MHC class II analog protein (SAOUHSC_02161) in Staphylococcus aureus

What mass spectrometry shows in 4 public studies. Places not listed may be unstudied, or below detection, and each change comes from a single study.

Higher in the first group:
- sorafenib (1.5 µM) vs DMSO — culture supernatant of Staphylococcus aureus NCTC 8325 cells — 1.7x (n=4)
- monensin-resistant mutant 3 vs susceptible parent strain — Staphylococcus aureus USA300 JE2 strains grown in Mueller-Hinton broth — 1.4x (n=2)
- monensin-resistant mutant 4 vs susceptible parent strain — Staphylococcus aureus USA300 JE2 strains grown in Mueller-Hinton broth — 4.7x (n=2)
- TiO2 nanotube surface vs plain 3D-printed titanium surface — Staphylococcus aureus NCTC 8325 bacteria adhered to 3D-printed Ti-6Al-4V ELI surfaces for 8 h — 2.1x (n=3)

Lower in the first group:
- 3.13 µM I16 vs DMSO, stationary phase — Staphylococcus aureus NCTC 8325 cultures in stationary growth phase — 1.7x (n=3)